# Mus musculus Cochlin (Coch)

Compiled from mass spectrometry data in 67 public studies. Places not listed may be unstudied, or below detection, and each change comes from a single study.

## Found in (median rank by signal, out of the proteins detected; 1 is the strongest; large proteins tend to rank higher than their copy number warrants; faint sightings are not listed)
cochlea — no. 6 of 1300 (1 study)
tendon — no. 37 of 2300 (1 study)
flexor digitorum brevis muscle — no. 47 of 1700 (1 study)
paw skin — no. 220 of 6900 (2 studies, 210 to 230)
cerebrospinal fluid — no. 99 of 900 (8 studies, middle half 80 to 120)
back skin dermis — no. 170 of 1900 (1 study)
spleen — no. 350 of 7500 (9 studies, middle half 270 to 1100)
ear dermis — no. 300 of 2000 (1 study)
cardiomyocytes — no. 780 of 5500 (1 study)
forepaw — no. 640 of 1800 (1 study)
urine — no. 680 of 1300 (2 studies, 110 to 1300)
skin — no. 1100 of 2600 (3 studies, 310 to 4100)
cerebral microvessels — no. 1600 of 2300 (1 study)
MIN6 cells — no. 3200 of 8300 (1 study)
splenic red pulp macrophages — no. 2800 of 6400 (1 study)
aorta — no. 2800 of 4600 (2 studies, 2500 to 3100)
liver — no. 3900 of 6500 (15 studies, middle half 3300 to 4100)
embryonic fibroblasts — no. 4200 of 6400 (3 studies, 4000 to 5200)
cortical neurons — no. 5000 of 8600 (1 study)
cerebral cortex — no. 5300 of 8600 (1 study)
striatum — no. 5600 of 8300 (2 studies, 5200 to 5900)
primary neurons — no. 6100 of 9200 (1 study)
brain — no. 6500 of 10000 (2 studies, 6400 to 6600)

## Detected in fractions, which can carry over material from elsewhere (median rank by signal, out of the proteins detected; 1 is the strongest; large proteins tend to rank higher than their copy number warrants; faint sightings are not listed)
tail tendon, soluble fraction — no. 6 of 2600 (1 study)
tail tendon, high salt/SDS extract — no. 5 of 1100 (1 study)
blood serum, VLDL — no. 200 of 960 (1 study)
brain endothelial cells, extracellular vesicles — no. 1300 of 4900 (1 study)

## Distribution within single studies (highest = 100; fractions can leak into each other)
spleen 100, lung 6, cerebellum 6, kidney 5, down to liver 3
spleen 100, brain 11
paw skin 100, sciatic nerve 1

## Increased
day 15 vs day 13 — amniotic fluid of mouse fetuses — 5.1-fold (n=3)
day 17 vs day 11 — amniotic fluid of mouse fetuses — 4.2-fold (n=3)
Lrrc58 siRNA A vs scramble siRNA — primary hepatocytes isolated from mouse liver, cultured — 2.1-fold (n=5)
Lrrc58 siRNA B vs scramble siRNA — primary hepatocytes isolated from mouse liver, cultured — 2-fold (n=5)
hepatocyte Tsc1 knockout with RagA GTP vs wild type — livers of adult female mice after 24 h fasting — 1.6-fold (n=4)
advanced NASH (fibrotic) vs normal — liver of mice — 3.3-fold (n=8)
imiquimod with vehicle gel vs vehicle gel only — back skin of adult mice — 3-fold (n=6)
4 weeks vs 1 week of age — spleen of C57BL/6J mice — 3.2-fold (n=10)
8 weeks vs 4 weeks of age — spleen of C57BL/6J mice — 1.8-fold (n=10)
proximal tubule megalin deletion vs Cre-negative control, before cardiac arrest and CPR — 24 h urine collections from adult LRP2(fl/fl);apoE-Cre mice — 18-fold (n=2)

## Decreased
day 17 vs day 15 — amniotic fluid of mouse fetuses — 3.4-fold (n=3)
CD3/CD28 stimulation for 48 h vs not stimulated, Foxk1 knockout — CD8+ T cells from wild-type mice — quantified only in KO unstimulated (n=4)
18 months vs 3 months of age, A30P transgenic — cerebrospinal fluid of mice — 1.5-fold (n=6)
neonatal vs normal-hearing adult — cochleae of male BALB/c mice vs cochleae of adult male BALB/c mice — 120-fold (n=3)
oxaliplatin (50 uM, 48 h) vs vehicle — cultured dorsal root ganglion explants of adult wild-type mice — quantified only in Vehicle (n=4)
oxaliplatin (25 uM, 48 h) vs vehicle — cultured dorsal root ganglion explants of adult wild-type mice — quantified only in Vehicle (n=4)
RDEB vs wild type, 3-4 weeks old — forepaws of mice — 11-fold (n=3)
RDEB vs wild type, 10 weeks old — forepaws of mice — 5.7-fold (n=3)
liver-specific Lonp1 knockout vs wild type — liver of mice — 3.4-fold (n=3)
oim/oim vs wild type, C57BL/6J background — tail tendon of 18-week-old female C57BL/6J mice, high-salt and SDS extract fraction — 74-fold (n=3)